Title: Equus caballus WDR1 WD repeat domain 1 [F6Z8W0]

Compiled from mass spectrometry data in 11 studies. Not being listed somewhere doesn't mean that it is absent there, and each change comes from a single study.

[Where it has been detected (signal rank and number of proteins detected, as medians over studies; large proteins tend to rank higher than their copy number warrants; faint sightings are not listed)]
• uterine fluid  #30 of 360 (1 study)
• myofibroblasts  #110 of 3200 (1 study)
• dental pulp  #81 of 880 (1 study)
• right ventricle  #210 of 4600 (1 study)
• left ventricle  #220 of 3600 (2 studies, 210 to 220)
• common digital extensor tendon  #240 of 3800 (1 study)
• superficial digital flexor tendon  #260 of 4600 (1 study)
• synovial fluid  #100 of 670 (1 study)
• deep digital flexor tendon  #260 of 3900 (1 study)
• right atrium  #280 of 3900 (2 studies, 260 to 290)
• left atrium  #300 of 3100 (3 studies, 260 to 300)
• yolk sac fluid  #150 of 660 (1 study)
• endometrium  #310 of 2000 (1 study)
• articular cartilage  #400 of 3000 (1 study)
• seminal plasma  #340 of 550 (1 study)

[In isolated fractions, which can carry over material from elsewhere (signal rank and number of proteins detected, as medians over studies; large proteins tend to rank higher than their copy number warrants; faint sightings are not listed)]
• myofibroblasts, culture medium  #63 of 610 (1 study)
• co-culture, culture medium  #140 of 600 (1 study)